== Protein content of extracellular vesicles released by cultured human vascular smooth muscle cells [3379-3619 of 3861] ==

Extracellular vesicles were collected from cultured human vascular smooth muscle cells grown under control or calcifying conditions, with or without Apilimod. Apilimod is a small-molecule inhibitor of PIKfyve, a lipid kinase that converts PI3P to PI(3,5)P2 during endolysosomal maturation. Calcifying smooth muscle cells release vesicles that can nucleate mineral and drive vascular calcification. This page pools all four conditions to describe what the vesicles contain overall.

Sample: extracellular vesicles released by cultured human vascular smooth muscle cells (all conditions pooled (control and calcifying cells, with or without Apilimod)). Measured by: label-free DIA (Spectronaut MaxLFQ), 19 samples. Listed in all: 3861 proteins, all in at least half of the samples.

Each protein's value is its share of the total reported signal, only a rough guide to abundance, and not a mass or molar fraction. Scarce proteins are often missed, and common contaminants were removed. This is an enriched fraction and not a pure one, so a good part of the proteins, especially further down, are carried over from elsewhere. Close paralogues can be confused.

Cyclin-dependent kinase 5 (CDK5): 10 ppm, seen in 12 of 19, usual location: cytoplasm and nucleus; Glutamate--cysteine ligase catalytic subunit (GCLC): 10 ppm, seen in 12 of 19; Synaptojanin-2 (SYNJ2): 10 ppm, seen in 13 of 19, usual location: cytoplasm and cell membrane; Na(+)/H(+) exchange regulatory cofactor NHE-RF2 (NHERF2): 10 ppm, seen in 14 of 19, usual location: endomembrane system and nucleus; Cytohesin-3 (CYTH3): 10 ppm, seen in 11 of 19, usual location: cytoplasm and cytosol; Ribosomal protein S6 kinase alpha-1 (RPS6KA1): 10 ppm, seen in 12 of 19, usual location: nucleus and cytoplasm; Sulfhydryl oxidase 1 (QSOX1): 10 ppm, seen in 13 of 19, usual location: Golgi and secreted; Chromatin assembly factor 1 subunit B (CHAF1B): 10 ppm, seen in 10 of 19, usual location: nucleus and cytoplasm; Protein S100-A9 (S100A9): 10 ppm, seen in 14 of 19, usual location: secreted and cytoplasm; Sorting nexin-33 (SNX33): 10 ppm, seen in 13 of 19, usual location: cytoplasm and cytosol; Neuropilin and tolloid-like protein 2 (NETO2): 10 ppm, seen in 10 of 19, usual location: membrane; Transmembrane protein 231 (TMEM231): 10 ppm, seen in 13 of 19, usual location: cell projection and cilium membrane; DCN1-like protein 3 (DCUN1D3): 9.9 ppm, seen in 13 of 19, usual location: cell membrane and cytoplasm; Oxysterol-binding protein-related protein 9 (OSBPL9): 9.9 ppm, seen in 17 of 19, usual location: late endosome membrane and Golgi; Large ribosomal subunit protein mL46 (MRPL46): 9.9 ppm, seen in 13 of 19, usual location: mitochondrion; Syntaxin-16 (STX16): 9.9 ppm, seen in 13 of 19, usual location: Golgi and cytoplasm; Protein regulator of cytokinesis 1 (PRC1): 9.9 ppm, seen in 13 of 19, usual location: nucleus and cytoplasm; Protein DDI1 homolog 2 (DDI2): 9.9 ppm, seen in 13 of 19, usual location: cytoplasm and cytosol; Growth arrest-specific protein 6 (GAS6): 9.9 ppm, seen in 10 of 19, usual location: secreted; Phosphomannomutase 1 (PMM1): 9.9 ppm, seen in 16 of 19, usual location: cytoplasm; Tight junction-associated protein 1 (TJAP1): 9.9 ppm, seen in 12 of 19, usual location: Golgi and cell junction; Zinc transporter ZIP10 (SLC39A10): 9.9 ppm, seen in 11 of 19, usual location: cell membrane and apical cell membrane; Phospholipase A and acyltransferase 3 (PLAAT3): 9.8 ppm, seen in 10 of 19, usual location: cell membrane and cytoplasm; E3 ubiquitin-protein ligase TRIM32 (TRIM32): 9.8 ppm, seen in 11 of 19, usual location: cytoplasm and mitochondrion; 1-phosphatidylinositol 4,5-bisphosphate phosphodiesterase delta-3 (PLCD3): 9.8 ppm, seen in 15 of 19, usual location: membrane and cytoplasm; Solute carrier family 53 member 1 (XPR1): 9.8 ppm, seen in 10 of 19, usual location: cell membrane; Protein GPR108 (GPR108): 9.8 ppm, seen in 10 of 19, usual location: Golgi; N-acetylgalactosamine kinase (GALK2): 9.8 ppm, seen in 11 of 19; Protein S100-A8 (S100A8): 9.7 ppm, seen in 15 of 19, usual location: secreted and cytoplasm; Nucleotide exchange factor SIL1 (SIL1): 9.7 ppm, seen in 14 of 19, usual location: endoplasmic reticulum.
Guanylate kinase (GUK1): 9.7 ppm, seen in 12 of 19, usual location: photoreceptor inner segment and cytoplasm; Nectin-3 (NECTIN3): 9.7 ppm, seen in 10 of 19, usual location: cell membrane and postsynaptic cell membrane; NADH dehydrogenase [ubiquinone] iron-sulfur protein 2, mitochondrial (NDUFS2): 9.6 ppm, seen in 15 of 19, usual location: mitochondrion; Lysosomal cobalamin transporter ABCD4 (ABCD4): 9.6 ppm, seen in 13 of 19, usual location: endoplasmic reticulum and lysosome; Carbohydrate sulfotransferase 3 (CHST3): 9.6 ppm, seen in 11 of 19, usual location: Golgi; NADH dehydrogenase [ubiquinone] 1 alpha subcomplex assembly factor 4 (NDUFAF4): 9.6 ppm, seen in 10 of 19, usual location: mitochondrion and membrane; E3 ubiquitin-protein ligase RNF19B (RNF19B): 9.6 ppm, seen in 10 of 19, usual location: cytoplasmic granule membrane and endoplasmic reticulum; Cleavage stimulation factor subunit 1 (CSTF1): 9.6 ppm, seen in 13 of 19, usual location: nucleus; Vacuolar fusion protein CCZ1 homolog B (CCZ1B/CCZ1): 9.5 ppm, seen in 13 of 19, usual location: lysosome; TLC domain-containing protein 3A (TLCD3A): 9.5 ppm, seen in 11 of 19, usual location: cell membrane; NADH dehydrogenase [ubiquinone] 1 alpha subcomplex subunit 7 (NDUFA7): 9.5 ppm, seen in 13 of 19, usual location: mitochondrion; Polyribonucleotide nucleotidyltransferase 1, mitochondrial (PNPT1): 9.5 ppm, seen in 11 of 19, usual location: cytoplasm and mitochondrion; Translocating chain-associated membrane protein 2 (TRAM2): 9.5 ppm, seen in 13 of 19, usual location: membrane; Serine/threonine-protein phosphatase 6 regulatory ankyrin repeat subunit A (ANKRD28): 9.5 ppm, seen in 13 of 19, usual location: nucleus and nucleoplasm; Leucine-rich repeat and calponin homology domain-containing protein 1 (LRCH1): 9.5 ppm, seen in 10 of 19, usual location: cytoplasm; SAP domain-containing ribonucleoprotein (SARNP): 9.5 ppm, seen in 13 of 19, usual location: nucleus; Exosome complex component CSL4 (EXOSC1): 9.4 ppm, seen in 11 of 19, usual location: nucleus and nucleolus; Protein O-mannosyl-transferase TMTC3 (TMTC3): 9.4 ppm, seen in 15 of 19, usual location: membrane and endoplasmic reticulum; TOM1-like protein 1 (TOM1L1): 9.4 ppm, seen in 10 of 19, usual location: Golgi and endosome membrane; SRSF protein kinase 1 (SRPK1): 9.4 ppm, seen in 13 of 19, usual location: cytoplasm and nucleus; Occludin (OCLN): 9.4 ppm, seen in 10 of 19, usual location: cell membrane and cell junction; TM2 domain-containing protein 3 (TM2D3): 9.4 ppm, seen in 10 of 19, usual location: membrane; Deubiquitinating protein VCPIP1 (VCPIP1): 9.4 ppm, seen in 13 of 19, usual location: nucleus and cytoplasm; Epsin-1 (EPN1): 9.4 ppm, seen in 12 of 19, usual location: cytoplasm and cell membrane; Diablo IAP-binding mitochondrial protein (DIABLO): 9.4 ppm, seen in 12 of 19, usual location: mitochondrion and cytoplasm; Receptor expression-enhancing protein 4 (REEP4): 9.3 ppm, seen in 12 of 19, usual location: endoplasmic reticulum; Protein PRRC2A (PRRC2A): 9.3 ppm, seen in 13 of 19, usual location: cytoplasm and nucleus; Protein LSM14 homolog A (LSM14A): 9.3 ppm, seen in 14 of 19, usual location: cytoplasm and p-body; Roundabout homolog 1 (ROBO1): 9.3 ppm, seen in 11 of 19, usual location: cell membrane and cell projection; H(+)/Cl(-) exchange transporter 3 (CLCN3): 9.2 ppm, seen in 12 of 19, usual location: early endosome membrane and late endosome membrane.
Frizzled-6 (FZD6): 9.2 ppm, seen in 10 of 19, usual location: membrane and cell membrane; Striatin-4 (STRN4): 9.2 ppm, seen in 13 of 19, usual location: cytoplasm; Inositol 1,4,5-trisphosphate-gated calcium channel ITPR1 (ITPR1): 9.2 ppm, seen in 10 of 19, usual location: endoplasmic reticulum and cytoplasmic vesicle; Alpha-(1,6)-fucosyltransferase (FUT8): 9.2 ppm, seen in 12 of 19, usual location: Golgi; Selenocysteine-specific elongation factor (EEFSEC): 9.2 ppm, seen in 12 of 19, usual location: cytoplasm and nucleus; C4b-binding protein alpha chain (C4BPA): 9.2 ppm, seen in 12 of 19, usual location: secreted; Cytosolic iron-sulfur assembly component 2A (CIAO2A): 9.1 ppm, seen in 11 of 19, usual location: cytoplasm; BET1-like protein (BET1L): 9.1 ppm, seen in 10 of 19, usual location: Golgi; Golgin subfamily B member 1 (GOLGB1): 9.1 ppm, seen in 12 of 19, usual location: Golgi; Battenin (CLN3): 9.1 ppm, seen in 10 of 19, usual location: lysosome and late endosome; Serine/threonine-protein kinase DCLK1 (DCLK1): 9.1 ppm, seen in 12 of 19; Protein SCO2 homolog, mitochondrial (SCO2): 9 ppm, seen in 10 of 19, usual location: mitochondrion; Pleckstrin homology domain-containing family F member 2 (PLEKHF2): 9 ppm, seen in 12 of 19, usual location: early endosome membrane and endoplasmic reticulum; Alpha-catulin (CTNNAL1): 9 ppm, seen in 12 of 19, usual location: cytoplasm and cytoskeleton; Glycerol-3-phosphate dehydrogenase 1-like protein (GPD1L): 9 ppm, seen in 12 of 19, usual location: cytoplasm; Small ribosomal subunit protein mS40 (MRPS18B): 9 ppm, seen in 16 of 19, usual location: mitochondrion; Tubulointerstitial nephritis antigen-like (TINAGL1): 9 ppm, seen in 12 of 19, usual location: secreted; Serine/threonine-protein phosphatase 6 regulatory subunit 2 (PPP6R2): 8.9 ppm, seen in 13 of 19, usual location: cytoplasm; Ufm1-specific protease 2 (UFSP2): 8.9 ppm, seen in 12 of 19, usual location: endoplasmic reticulum and cytoplasm; Kelch-like ECH-associated protein 1 (KEAP1): 8.9 ppm, seen in 11 of 19, usual location: cytoplasm and nucleus; E3 ubiquitin-protein transferase MAEA (MAEA): 8.9 ppm, seen in 14 of 19, usual location: cytoplasm and nucleus; Mitochondrial dicarboxylate carrier (SLC25A10): 8.9 ppm, seen in 13 of 19, usual location: mitochondrion; Pericentriolar material 1 protein (PCM1): 8.9 ppm, seen in 11 of 19, usual location: cytoplasm and cytoskeleton; UDP-galactose translocator (SLC35A2): 8.9 ppm, seen in 10 of 19, usual location: endoplasmic reticulum and Golgi; Trafficking protein particle complex subunit 9 (TRAPPC9): 8.9 ppm, seen in 12 of 19, usual location: Golgi and endoplasmic reticulum; Endoplasmic reticulum metallopeptidase 1 (ERMP1): 8.9 ppm, seen in 12 of 19, usual location: endoplasmic reticulum; Sperm-associated antigen 1 (SPAG1): 8.8 ppm, seen in 12 of 19, usual location: cytoplasm and dynein axonemal particle; Protein-tyrosine sulfotransferase 2 (TPST2): 8.8 ppm, seen in 11 of 19, usual location: Golgi; High mobility group protein B3 (HMGB3): 8.8 ppm, seen in 10 of 19, usual location: nucleus and chromosome; Solute carrier family 35 member E1 (SLC35E1): 8.8 ppm, seen in 13 of 19, usual location: membrane.
Serine/arginine-rich splicing factor 5 (SRSF5): 8.8 ppm, seen in 13 of 19, usual location: nucleus; 5-azacytidine-induced protein 2 (AZI2): 8.8 ppm, seen in 10 of 19, usual location: cytoplasm; Sorting nexin-7 (SNX7): 8.8 ppm, seen in 13 of 19, usual location: early endosome membrane; Ectonucleotide pyrophosphatase/phosphodiesterase family member 1 (ENPP1): 8.8 ppm, seen in 14 of 19, usual location: cell membrane and basolateral cell membrane; E3 ubiquitin-protein ligase MIB1 (MIB1): 8.8 ppm, seen in 11 of 19, usual location: cytoplasm and cytoskeleton; Soluble calcium-activated nucleotidase 1 (CANT1): 8.8 ppm, seen in 10 of 19, usual location: endoplasmic reticulum and Golgi; Glutamine-dependent NAD(+) synthetase (NADSYN1): 8.7 ppm, seen in 13 of 19; Synaptojanin-2-binding protein (SYNJ2BP): 8.7 ppm, seen in 10 of 19, usual location: mitochondrion; CMP-N-acetylneuraminate-beta-galactosamide-alpha-2,3-sialyltransferase 1 (ST3GAL1): 8.7 ppm, seen in 11 of 19, usual location: Golgi and secreted; RalA-binding protein 1 (RALBP1): 8.7 ppm, seen in 12 of 19, usual location: cell membrane and cytoplasm; Trafficking protein particle complex subunit 11 (TRAPPC11): 8.7 ppm, seen in 13 of 19, usual location: Golgi; Mitochondrial carnitine/acylcarnitine carrier protein (SLC25A20): 8.7 ppm, seen in 11 of 19, usual location: mitochondrion; Haloacid dehalogenase-like hydrolase domain-containing 5 (HDHD5): 8.7 ppm, seen in 10 of 19; Death-associated protein kinase 3 (DAPK3): 8.7 ppm, seen in 12 of 19, usual location: nucleus and pml body; Syntaxin-18 (STX18): 8.7 ppm, seen in 11 of 19, usual location: endoplasmic reticulum and Golgi; Follistatin (FST): 8.7 ppm, seen in 13 of 19, usual location: secreted and nucleus; Thrombomodulin (THBD): 8.6 ppm, seen in 12 of 19, usual location: membrane; CLIP-associating protein 2 (CLASP2): 8.6 ppm, seen in 12 of 19, usual location: cytoplasm and cytoskeleton; E3 ubiquitin-protein ligase CBL-B (CBLB): 8.6 ppm, seen in 10 of 19, usual location: cytoplasm; Interferon regulatory factor 3 (IRF3): 8.6 ppm, seen in 10 of 19, usual location: cytoplasm and nucleus; Carnitine O-palmitoyltransferase 2, mitochondrial (CPT2): 8.6 ppm, seen in 12 of 19, usual location: mitochondrion; Protein HGH1 homolog (HGH1): 8.6 ppm, seen in 12 of 19; G2/mitotic-specific cyclin-B1 (CCNB1): 8.6 ppm, seen in 12 of 19, usual location: cytoplasm and nucleus; KH domain-containing, RNA-binding, signal transduction-associated protein 3 (KHDRBS3): 8.6 ppm, seen in 10 of 19, usual location: nucleus; UDP-glucose 4-epimerase (GALE): 8.6 ppm, seen in 13 of 19; Alpha-mannosidase 2x (MAN2A2): 8.6 ppm, seen in 11 of 19, usual location: Golgi; RNA cytosine C(5)-methyltransferase NSUN2 (NSUN2): 8.5 ppm, seen in 11 of 19, usual location: nucleus and nucleolus; Serine/threonine-protein kinase SMG1 (SMG1): 8.5 ppm, seen in 14 of 19, usual location: nucleus and cytoplasm; GMP reductase 1 (GMPR): 8.5 ppm, seen in 12 of 19; F-box/LRR-repeat protein 18 (FBXL18): 8.5 ppm, seen in 12 of 19.
Aggrecan core protein (ACAN): 8.5 ppm, seen in 13 of 19, usual location: secreted and extracellular space; Autophagy protein 5 (ATG5): 8.5 ppm, seen in 12 of 19, usual location: cytoplasm and preautophagosomal structure membrane; Negative elongation factor B (NELFB): 8.5 ppm, seen in 12 of 19, usual location: nucleus; Serine/threonine-protein kinase 25 (STK25): 8.4 ppm, seen in 10 of 19, usual location: cytoplasm and Golgi; Inactive hydroxysteroid dehydrogenase-like protein 1 (HSDL1): 8.4 ppm, seen in 12 of 19, usual location: mitochondrion; TBC1 domain family member 17 (TBC1D17): 8.4 ppm, seen in 10 of 19, usual location: cytoplasmic vesicle and autophagosome; E3 ubiquitin-protein ligase HECTD1 (HECTD1): 8.4 ppm, seen in 11 of 19; Cystathionine beta-synthase (CBS): 8.4 ppm, seen in 14 of 19, usual location: cytoplasm and nucleus; Oxysterol-binding protein-related protein 1 (OSBPL1A): 8.4 ppm, seen in 12 of 19, usual location: late endosome; Tetratricopeptide repeat protein 38 (TTC38): 8.3 ppm, seen in 13 of 19; Vitamin K-dependent protein S (PROS1): 8.3 ppm, seen in 15 of 19, usual location: secreted; Patatin-like phospholipase domain-containing protein 6 (PNPLA6): 8.3 ppm, seen in 11 of 19, usual location: endoplasmic reticulum; WD repeat, SAM and U-box domain-containing protein 1 (WDSUB1): 8.3 ppm, seen in 12 of 19; Protein lin-7 homolog A (LIN7A): 8.3 ppm, seen in 12 of 19, usual location: cell membrane and basolateral cell membrane; CTTNBP2 N-terminal-like protein (CTTNBP2NL): 8.3 ppm, seen in 12 of 19, usual location: cell projection and lamellipodium; Serine/threonine-protein kinase 4 (STK4): 8.3 ppm, seen in 13 of 19, usual location: cytoplasm and nucleus; Unconventional myosin-IXb (MYO9B): 8.3 ppm, seen in 13 of 19, usual location: cytoplasm and cell cortex; Ras-related protein Rab-20 (RAB20): 8.2 ppm, seen in 13 of 19, usual location: Golgi and cytoplasmic vesicle; Iron-responsive element-binding protein 2 (IREB2): 8.2 ppm, seen in 10 of 19, usual location: cytoplasm; BTB/POZ domain-containing adapter for CUL3-mediated RhoA degradation protein 3 (KCTD10): 8.2 ppm, seen in 10 of 19, usual location: nucleus; Major centromere autoantigen B (CENPB): 8.2 ppm, seen in 10 of 19, usual location: nucleus and chromosome; V-type immunoglobulin domain-containing suppressor of T-cell activation (VSIR): 8.2 ppm, seen in 10 of 19, usual location: cell membrane; Thioredoxin reductase 2, mitochondrial (TXNRD2): 8.2 ppm, seen in 12 of 19, usual location: mitochondrion; Alpha/beta hydrolase domain-containing protein 17B (ABHD17B): 8.1 ppm, seen in 12 of 19, usual location: cell membrane and recycling endosome membrane; Lipid droplet-regulating VLDL assembly factor AUP1 (AUP1): 8.1 ppm, seen in 12 of 19, usual location: endoplasmic reticulum and lipid droplet; Sodium/hydrogen exchanger 6 (SLC9A6): 8.1 ppm, seen in 13 of 19, usual location: endosome membrane and recycling endosome membrane; Mitogen-activated protein kinase 7 (MAPK7): 8.1 ppm, seen in 11 of 19, usual location: cytoplasm and nucleus; Protocadherin gamma-B7 (PCDHGB7): 8.1 ppm, seen in 10 of 19, usual location: cell membrane; Syndetin (VPS50): 8.1 ppm, seen in 13 of 19, usual location: recycling endosome and membrane; Metal transporter CNNM4 (CNNM4): 8.1 ppm, seen in 11 of 19, usual location: cell membrane.
Exosome RNA helicase MTR4 (MTREX): 8.1 ppm, seen in 13 of 19, usual location: nucleus and nucleoplasm; Calpain-7 (CAPN7): 8.1 ppm, seen in 11 of 19, usual location: nucleus; Armadillo repeat-containing X-linked protein 2 (ARMCX2): 8 ppm, seen in 12 of 19, usual location: mitochondrion; Adenylate cyclase type 9 (ADCY9): 8 ppm, seen in 12 of 19, usual location: cell membrane; CTD small phosphatase-like protein (CTDSPL): 8 ppm, seen in 11 of 19, usual location: nucleus; Neuron navigator 1 (NAV1): 8 ppm, seen in 12 of 19, usual location: cytoplasm and cytoskeleton; RRP12-like protein (RRP12): 7.9 ppm, seen in 12 of 19, usual location: nucleus and nucleolus; Cyclin-Y-like protein 1 (CCNYL1): 7.9 ppm, seen in 11 of 19, usual location: cell membrane; Long-chain fatty acid transport protein 1 (SLC27A1): 7.9 ppm, seen in 10 of 19, usual location: cell membrane and endomembrane system; Protein jagunal homolog 1 (JAGN1): 7.9 ppm, seen in 14 of 19, usual location: endoplasmic reticulum; Pirin (PIR): 7.9 ppm, seen in 12 of 19, usual location: nucleus and cytoplasm; Cytosolic iron-sulfur assembly component 2B (CIAO2B): 7.9 ppm, seen in 11 of 19, usual location: nucleus and cytoplasm; Chondroitin sulfate N-acetylgalactosaminyltransferase 2 (CSGALNACT2): 7.9 ppm, seen in 11 of 19, usual location: Golgi; Matrilin-2 (MATN2): 7.9 ppm, seen in 13 of 19, usual location: secreted; Mitochondrial import receptor subunit TOM5 homolog (TOMM5): 7.9 ppm, seen in 11 of 19, usual location: mitochondrion; Tubulin-specific chaperone cofactor E-like protein (TBCEL): 7.9 ppm, seen in 12 of 19, usual location: cytoplasm and cytoskeleton; GRIP1-associated protein 1 (GRIPAP1): 7.8 ppm, seen in 11 of 19, usual location: early endosome membrane and recycling endosome membrane; Transforming growth factor beta-1-induced transcript 1 protein (TGFB1I1): 7.8 ppm, seen in 11 of 19, usual location: cell junction and focal adhesion; Hippocampus abundant transcript-like protein 1 (MFSD14B): 7.8 ppm, seen in 10 of 19, usual location: membrane; TATA-binding protein-associated factor 2N (TAF15): 7.7 ppm, seen in 11 of 19, usual location: nucleus and cytoplasm; Proline-serine-threonine phosphatase-interacting protein 2 (PSTPIP2): 7.7 ppm, seen in 13 of 19, usual location: cytoplasm and membrane; Ankyrin repeat domain-containing protein 46 (ANKRD46): 7.7 ppm, seen in 10 of 19, usual location: membrane; GDP-fucose protein O-fucosyltransferase 1 (POFUT1): 7.7 ppm, seen in 12 of 19, usual location: endoplasmic reticulum; Plastin-2 (LCP1): 7.7 ppm, seen in 11 of 19, usual location: cytoplasm and cytoskeleton; Protein disulfide isomerase CRELD1 (CRELD1): 7.7 ppm, seen in 11 of 19, usual location: membrane; Tissue factor (F3): 7.6 ppm, seen in 12 of 19, usual location: membrane and secreted; CCA tRNA nucleotidyltransferase 1, mitochondrial (TRNT1): 7.6 ppm, seen in 11 of 19, usual location: mitochondrion and cytoplasm; Sodium- and chloride-dependent glycine transporter 1 (SLC6A9): 7.6 ppm, seen in 10 of 19, usual location: cell membrane; Thioredoxin-related transmembrane protein 2 (TMX2): 7.6 ppm, seen in 12 of 19, usual location: endoplasmic reticulum and mitochondrion; Beta-1,3-galactosyltransferase 6 (B3GALT6): 7.6 ppm, seen in 11 of 19, usual location: Golgi.
Slit homolog 3 protein (SLIT3): 7.6 ppm, seen in 13 of 19, usual location: secreted; Solute carrier family 41 member 3 (SLC41A3): 7.6 ppm, seen in 11 of 19, usual location: mitochondrion; Corrinoid adenosyltransferase MMAB (MMAB): 7.6 ppm, seen in 10 of 19, usual location: mitochondrion; Zinc finger FYVE domain-containing protein 16 (ZFYVE16): 7.6 ppm, seen in 13 of 19, usual location: cytoplasm and early endosome membrane; Sodium-dependent neutral amino acid transporter B(0)AT2 (SLC6A15): 7.6 ppm, seen in 10 of 19, usual location: membrane; DmX-like protein 2 (DMXL2): 7.6 ppm, seen in 11 of 19, usual location: cytoplasmic vesicle and secretory vesicle; Zinc finger protein 428 (ZNF428): 7.6 ppm, seen in 10 of 19; Dymeclin (DYM): 7.5 ppm, seen in 12 of 19, usual location: cytoplasm and Golgi; Aspartate--tRNA ligase, mitochondrial (DARS2): 7.5 ppm, seen in 12 of 19, usual location: mitochondrion; Phosphoinositide-3-kinase-interacting protein 1 (PIK3IP1): 7.5 ppm, seen in 10 of 19, usual location: cell membrane; Transcobalamin-2 (TCN2): 7.5 ppm, seen in 11 of 19, usual location: secreted; Leucine-rich repeat-containing protein 20 (LRRC20): 7.5 ppm, seen in 10 of 19; Phosphatidylcholine:ceramide cholinephosphotransferase 2 (SGMS2): 7.5 ppm, seen in 11 of 19, usual location: cell membrane and Golgi; Fibronectin type III domain-containing protein 3B (FNDC3B): 7.5 ppm, seen in 12 of 19, usual location: membrane; Large ribosomal subunit protein mL43 (MRPL43): 7.5 ppm, seen in 11 of 19, usual location: mitochondrion; A disintegrin and metalloproteinase with thrombospondin motifs 7 (ADAMTS7): 7.5 ppm, seen in 11 of 19, usual location: secreted and extracellular space; Deubiquitinase OTUD6B (OTUD6B): 7.5 ppm, seen in 11 of 19; Calcium release-activated calcium channel protein 1 (ORAI1): 7.5 ppm, seen in 10 of 19, usual location: cell membrane and basolateral cell membrane; PDZ and LIM domain protein 2 (PDLIM2): 7.4 ppm, seen in 10 of 19, usual location: cytoplasm and nucleus; Protein FAM114A2 (FAM114A2): 7.4 ppm, seen in 10 of 19; Nucleoporin Nup43 (NUP43): 7.4 ppm, seen in 11 of 19, usual location: chromosome and centromere; Homer protein homolog 3 (HOMER3): 7.4 ppm, seen in 11 of 19, usual location: cytoplasm and postsynaptic density; Ras-related protein Rab-30 (RAB30): 7.4 ppm, seen in 12 of 19, usual location: membrane and Golgi; Late secretory pathway protein AVL9 homolog (AVL9): 7.4 ppm, seen in 11 of 19, usual location: recycling endosome and membrane; Protein prune homolog 2 (PRUNE2): 7.4 ppm, seen in 11 of 19, usual location: cytoplasm; Neuropilin-2 (NRP2): 7.4 ppm, seen in 10 of 19, usual location: membrane and secreted; Leucine-rich repeat protein SHOC-2 (SHOC2): 7.4 ppm, seen in 12 of 19, usual location: cytoplasm and nucleus; ADP-ribosylation factor-like protein 6-interacting protein 4 (ARL6IP4): 7.4 ppm, seen in 13 of 19, usual location: nucleus and nucleolus; Nuclear receptor-binding protein 2 (NRBP2): 7.3 ppm, seen in 10 of 19, usual location: cytoplasm; Coiled-coil domain-containing protein 50 (CCDC50): 7.3 ppm, seen in 11 of 19, usual location: cytoplasm.
Kinesin-like protein KIF1B (KIF1B): 7.3 ppm, seen in 12 of 19, usual location: cytoplasm and cytoskeleton; N-alpha-acetyltransferase 25, NatB auxiliary subunit (NAA25): 7.3 ppm, seen in 12 of 19, usual location: cytoplasm; Nucleoporin p58/p45 (NUP58): 7.3 ppm, seen in 11 of 19, usual location: nucleus and nuclear pore complex; Transmembrane protein 184B (TMEM184B): 7.3 ppm, seen in 10 of 19, usual location: membrane; Ephrin type-B receptor 4 (EPHB4): 7.3 ppm, seen in 10 of 19, usual location: cell membrane; Cadherin-2 (CDH2): 7.3 ppm, seen in 12 of 19, usual location: cell membrane and sarcolemma; Protocadherin gamma-A12 (PCDHGA12): 7.2 ppm, seen in 10 of 19, usual location: cell membrane; Mitogen-activated protein kinase kinase kinase 20 (MAP3K20): 7.2 ppm, seen in 13 of 19, usual location: cytoplasm and nucleus; Ephrin type-B receptor 2 (EPHB2): 7.2 ppm, seen in 12 of 19, usual location: cell membrane and cell projection; Sodium-dependent lysophosphatidylcholine symporter 1 (MFSD2A): 7.2 ppm, seen in 10 of 19, usual location: cell membrane and endoplasmic reticulum; Phosphatidylserine lipase ABHD16A (ABHD16A): 7.2 ppm, seen in 11 of 19, usual location: membrane; Stannin (SNN): 7.2 ppm, seen in 10 of 19, usual location: mitochondrion; Cleavage and polyadenylation specificity factor subunit 1 (CPSF1): 7.2 ppm, seen in 13 of 19, usual location: nucleus and nucleoplasm; Sorting nexin-15 (SNX15): 7.2 ppm, seen in 11 of 19, usual location: cytoplasm and membrane; Protein TMED8 (TMED8): 7.1 ppm, seen in 11 of 19; Broad substrate specificity ATP-binding cassette transporter ABCG2 (ABCG2): 7.1 ppm, seen in 12 of 19, usual location: cell membrane and apical cell membrane; TP53-binding protein 1 (TP53BP1): 7.1 ppm, seen in 13 of 19, usual location: nucleus and chromosome; Polyamine-transporting ATPase 13A2 (ATP13A2): 7 ppm, seen in 11 of 19, usual location: lysosome and late endosome membrane; PHD finger protein 6 (PHF6): 7 ppm, seen in 12 of 19, usual location: nucleus and nucleolus; Oxysterol-binding protein-related protein 3 (OSBPL3): 7 ppm, seen in 12 of 19, usual location: endoplasmic reticulum and cytoplasm; Cytosolic Fe-S cluster assembly factor NUBP2 (NUBP2): 7 ppm, seen in 12 of 19, usual location: nucleus and cytoplasm; Protein unc-119 homolog B (UNC119B): 7 ppm, seen in 11 of 19, usual location: cell projection and cilium; ATP-dependent RNA helicase DDX42 (DDX42): 6.9 ppm, seen in 12 of 19, usual location: cytoplasm and nucleus; Carboxy-terminal domain RNA polymerase II polypeptide A small phosphatase 1 (CTDSP1): 6.9 ppm, seen in 11 of 19, usual location: nucleus; Disintegrin and metalloproteinase domain-containing protein 15 (ADAM15): 6.9 ppm, seen in 10 of 19, usual location: endomembrane system and cell junction; Syntaxin-5 (STX5): 6.9 ppm, seen in 11 of 19, usual location: endoplasmic reticulum and Golgi; TELO2-interacting protein 1 homolog (TTI1): 6.9 ppm, seen in 11 of 19, usual location: cytoplasm; Plasminogen activator inhibitor 2 (SERPINB2): 6.9 ppm, seen in 12 of 19, usual location: cytoplasm and secreted; Receptor-type tyrosine-protein phosphatase S (PTPRS): 6.9 ppm, seen in 11 of 19, usual location: cell membrane and cell projection; S-adenosylmethionine-dependent nucleotide dehydratase RSAD2 (RSAD2): 6.9 ppm, seen in 10 of 19, usual location: endoplasmic reticulum and Golgi.
TBC1 domain family member 8B (TBC1D8B): 6.9 ppm, seen in 13 of 19, usual location: cytoplasm and cytosol.